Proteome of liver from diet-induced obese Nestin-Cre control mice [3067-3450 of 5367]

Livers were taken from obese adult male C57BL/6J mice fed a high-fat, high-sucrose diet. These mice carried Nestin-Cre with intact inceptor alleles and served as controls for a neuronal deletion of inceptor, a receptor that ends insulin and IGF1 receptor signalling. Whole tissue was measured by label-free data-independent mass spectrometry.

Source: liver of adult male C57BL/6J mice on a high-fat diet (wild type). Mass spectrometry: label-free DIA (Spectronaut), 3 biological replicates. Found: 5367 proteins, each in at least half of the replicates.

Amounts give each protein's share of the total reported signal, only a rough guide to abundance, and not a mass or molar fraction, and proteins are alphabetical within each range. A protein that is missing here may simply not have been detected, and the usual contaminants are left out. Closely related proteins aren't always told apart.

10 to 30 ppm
gene,accession
Abcf2,Q99LE6
Abhd3,Q91ZH7
Abhd4,Q8VD66
Ada,P03958
Adam10,O35598
Adipoq,Q60994
Aftph,Q80WT5
Agfg1,Q8K2K6
Agpat5,Q9D1E8
Aldh3b1,Q80VQ0
Anapc2,Q8BZQ7
Ankrd28,Q505D1
Anxa1,P10107
Aox3,G3X982
Ap1s1,P61967
Ap5s1,A2ANC6
Apob,E9Q414
Apol9a,Q8VDU3
Aqp4,P55088
Araf,E9Q0P8
Arhgap10,Q6Y5D8
Arhgap5,P97393
Arhgef12,Q8R4H2
Arid1b,E9Q4N7
Arl3,Q9WUL7
Arl8a,Q8VEH3
Arl8b,Q9CQW2
Armh3,Q6PD19
Arsb,P50429
Art1,Q60935
Atg12,Q9CQY1
Atp2b1,G5E829
Atp6v1c1,Q9Z1G3
Atp6v1d,P57746
Atp7b,Q64446
Atp8b1,Q148W0
Atxn2l,Q7TQH0
Babam1,Q3UI43
Bax,Q07813
Baz1b,Q9Z277
Bco2,Q99NF1
Bin1,O08539
Brap,Q99MP8
C1ra,Q8CG16
C2cd2l,Q80X80
Cad,B2RQC6
Camk1,Q91YS8
Camk2d,Q6PHZ2
Carm1,Q9WVG6
Cav1,P49817
Cbfb,Q08024
Ccar2,Q8VDP4
Ccdc90b,Q8C3X2
Cemip2,Q5FWI3
Cfp,P11680
Chil3,O35744
Chm,A2AD03
Chmp7,Q8R1T1
Chst13,D3Z6E3
Ciapin1,Q8WTY4
Ckap5,A2AGT5
Clcn4,Q61418
Cmah,Q61419
Coa6,Q8BGD8
Coa7,Q921H9
Cog1,Q9Z160
Cog2,Q921L5
Cog5,Q8C0L8
Cops7a,Q9CZ04
Coro1c,Q9WUM4
Cox7a2l,Q61387
Cpsf1,Q9EPU4
Cpsf3,Q9QXK7
Cr1l,Q64735
Creld1,Q91XD7
Crk,Q64010
Ctbp1,O88712
Cyp2b13,A6H6J2
Cyp7b1,Q60991
Dbnl,Q62418
Dcaf1,Q80TR8
Dcaf7,P61963
Dctn3,Q9Z0Y1
Ddhd1,E9QQ38
Ddx21,Q9JIK5
Deptor,Q570Y9
Dhrs11,Q3U0B3
Dhx29,Q6PGC1
Dmac2l,Q9CRA7
Dnajb11,Q99KV1
Dnajb12,Q9QYI4
Dnajc8,Q6NZB0
Dock11,A2AF47
Dsc2,P55292
Dync1li2,Q6PDL0
Dynlrb1,P62627
Dynlt3,P56387
Eea1,Q8BL66
Egfr,Q01279
Eif2ak2,Q03963
Elmo3,Q8BYZ7
Elmod2,Q8BGF6
Eloa,Q8CB77
Emc6,Q9CQW0
Eml3,Q8VC03
Eml4,Q3UMY5
Epm2a,Q9WUA5
Erc2,Q6PH08
Erlin2,Q8BFZ9
Esrp2,Q8K0G8
Etnppl,Q8BWU8
Ewsr1,Q61545
Exosc5,Q9CRA8
Exosc6,Q8BTW3
Fabp4,P04117
Fam114a2,Q8VE88
Fam25a,Q8CF02
Fam3c,Q91VU0
Fam83h,Q148V8
Fbxw11,Q5SRY7
Fcho2,Q3UQN2
Fermt3,Q8K1B8
Fetub,Q9QXC1
Fgf1,P61148
Filip1,Q9CS72
Flot2,Q60634
Fubp3,A2AJ72
Gatad2a,Q8CHY6
Gatm,Q9D964
Gbp6,A0A0G2JDV3
Gcc1,Q9D4H2
Glrx,Q9QUH0
Gltpd2,Q8K0R6
Gm20521,D3Z5F7
Gnas,P63094
Gnpda1,O88958
Golgb1,E9PVZ8
Gpaa1,Q9WTK3
Gpat3,Q8C0N2
Grb2,Q60631
Hars2,Q99KK9
Hbs1l,Q69ZS7
Hccs,P53702
Hdac2,P70288
Hdgfl2,Q3UMU9
Heatr5b,Q8C547
Hectd1,F8WIE5
Hectd3,Q3U487
Helz2,E9QAM5
Hexim1,Q8R409
Hgs,Q99LI8
Hmgcr,Q01237
Hnf1a,P22361
Hook3,Q8BUK6
Hpn,O35453
Hspa4l,P48722
Hycc1,Q6P9N1
Ifit1,Q64282
Igkv1-110,A0A0B4J1I0
Iglc1,P01843
Igtp,Q9DCE9
Impact,O55091
Ints6,Q6PCM2
Iqsec1,Q8R0S2
Irs1,P35569
Itga5,P11688
Kif21b,Q9QXL1
Kif5c,P28738
Klc1,A0A5F8MPZ2
Klkb1,P26262
Lama2,Q60675
Lbr,Q3U9G9
Lcmt1,A2RTH5
Ldlr,P35951
Lemd2,Q6DVA0
Lgi3,Q8K406
Lipt2,Q9D009
Llgl2,Q3TJ91
Lmnb1,P14733
Lpin2,E9PWN0
Lrrc47,Q505F5
Lsm3,P62311
Lsm6,P62313
Mad1l1,Q9WTX8
Man2a1,P27046
Map2k1,P31938
Map3k4,O08648
Marcks,P26645
Mboat7,Q8CHK3
Mcmbp,Q8R3C0
Me3,Q8BMF3
Mgat2,Q921V5
Mical1,Q8VDP3
Micos13,Q8R404
Mlkl,Q9D2Y4
Mon2,Q80TL7
Mpdz,Q8VBX6
Mpp1,P70290
Mpp7,Q8BVD5
Mrpl13,Q9D1P0
Mrpl18,Q9CQL5
Mrpl30,Q9D7N6
Mrpl32,Q9DCI9
Mrpl43,Q5RL20
Mrpl49,Q9CQ40
Mrpl55,Q9CZ83
Mrpl9,Q99N94
Mrps11,Q9DCA2
Mrps18b,Q99N84
Mst1,P26928
Mta2,Q9R190
Mul1,Q8VCM5
Mylk,Q6PDN3
Myo5a,Q99104
Naa38,Q9D2U5
Naa60,H3BIY0
Naalad2,Q9CZR2
Naglu,O88325
Ncbp3,Q8BZR9
Nceh1,Q8BLF1
Ncf2,O70145
Nckipsd,Q9ESJ4
Nectin3,Q9JLB9
Nedd4l,Q8CFI0
Nek7,Q9ES74
Nherf2,Q9JHL1
Nop10,Q9CQS2
Notch2,O35516
Ntpcr,Q9CQA9
Nudcd1,Q6PIP5
Nudcd2,Q9CQ48
Nup50,Q9JIH2
Ogfod2,Q9CQ04
Ogfr,Q99PG2
Optn,Q8K3K8
Os9,Q8K2C7
Osgep,Q8BWU5
Otud6b,Q8K2H2
Otulin,Q3UCV8
Paox,Q8C0L6
Pard3,Q99NH2
Parl,Q5XJY4
Parvb,Q9ES46
Pcf11,G3X9Z4
Pdcl3,Q8BVF2
Pde12,Q3TIU4
Peak1,Q69Z38
Pelo,Q80X73
Pelp1,Q9DBD5
Pfdn1,Q9CWM4
Pgghg,Q8BP56
Phc2,Q9QWH1
Phospho2,Q9D9M5
Pip4k2a,O70172
Pkn1,P70268
Plekha5,E9Q6H8
Plod3,Q9R0E1
Plvap,G3X924
Pnpla7,A2AJ88
Pofut2,Q8VHI3
Poglut1,Q8BYB9
Ppil1,Q9D0W5
Ppp1r10,Q80W00
Ppp1r12a,Q9DBR7
Ppp2r5e,Q61151
Prkaa1,Q5EG47
Prmt1,Q9JIF0
Prph,P15331
Psmd10,Q9Z2X2
Ptgs1,P22437
Ptrhd1,D3Z4S3
Pum1,Q80U78
Qpctl,Q8BH73
Rab3gap1,Q80UJ7
Rasal2,D3YUS5
Rbm47,Q91WT8
Rcn3,Q8BH97
Rcor1,Q8CFE3
Renbp,P82343
Rhag,Q9QUT0
Rhog,P84096
Rnf181,Q9CY62
Rock2,F8VPK5
Rps6ka3,P18654
Rpusd4,Q9CWX4
Rufy3,Q9D394
Ryr1,E9PZQ0
Samd9l,Q69Z37
Scaf4,Q7TSH6
Scamp2,Q9ERN0
Scfd2,Q8BTY8
Septin8,Q8CHH9
Serpina6,Q06770
Setd7,Q8VHL1
Sf3b4,Q8QZY9
Sf3b5,Q923D4
Sgpp1,Q9JI99
Sgta,Q8BJU0
Sirt3,Q8R104
Slc27a4,Q91VE0
Smap1,Q91VZ6
Smarcd1,Q61466
Smarce1,O54941
Smc3,Q9CW03
Smim12,Q78RX3
Smpd4,Q6ZPR5
Smpdl3a,P70158
Snrnp200,Q6P4T2
Snrnp40,Q6PE01
Snw1,Q9CSN1
Snx6,Q6P8X1
Sptb,Q3UGX2
Srsf10,Q9R0U0
Srsf6,Q3TWW8
Srsf9,Q9D0B0
Ssh2,Q5SW75
Stard13,Q923Q2
Stard5,Q9EPQ7
Stat6,P52633
Stim2,P83093
Sting1,Q3TBT3
Stk4,Q9JI11
Stmn1,P54227
Stom,P54116
Strn3,Q9ERG2
Stub1,Q9WUD1
Sugct,Q7TNE1
Sult1c2,Q9D939
Supt16h,Q920B9
Swi5,A0A0A0MQ99
Tbc1d15,Q9CXF4
Tbc1d9b,Q5SVR0
Tcea1,P10711
Tgfbi,P82198
Them4,Q3UUI3
Thoc2,B1AZI6
Thoc3,Q8VE80
Tigar,Q8BZA9
Tk2,Q9R088
Tm9sf2,P58021
Tmed2,Q8BPI2
Tmem259,Q8CIV2
Tmlhe,Q91ZE0
Tnpo1,Q8BFY9
Tomm34,Q9CYG7
Tpd52,F8WHQ1
Tpr,F6ZDS4
Trappc1,Q5NCF2
Trappc2,Q9CQP2
Trappc5,Q9CQA1
Trappc9,Q3U0M1
Trmt2a,Q8BNV1
Trmt5,Q9D0C4
U2surp,Q6NV83
Uba6,Q8C7R4
Ubac1,Q8VDI7
Ube2o,Q6ZPJ3
Ubr1,O70481
Ubr2,Q6WKZ8
Ubxn6,Q99PL6
Upf2,A2AT37
Vac14,Q80WQ2
Vav1,P27870
Vcpip1,Q8CDG3
Vkorc1l1,Q6TEK5
Vnn3,Q9QZ25
Vps28,Q9D1C8
Vrk1,Q80X41
Vrk3,Q8K3G5
Vta1,Q9CR26
Wdfy1,E9Q4P1
Wdr13,Q91V09
Wdr26,Q8C6G8
Wdr43,Q6ZQL4
Wdr91,Q7TMQ7
Wrnip1,Q91XU0
Xpot,A0A1W2P7Q6
Xrcc6,P23475
Xrn2,Q9DBR1
Yap1,P46938
Zfpl1,Q9DB43
Zfr,O88532
Znf148,Q61624
Zyg11b,Q3UFS0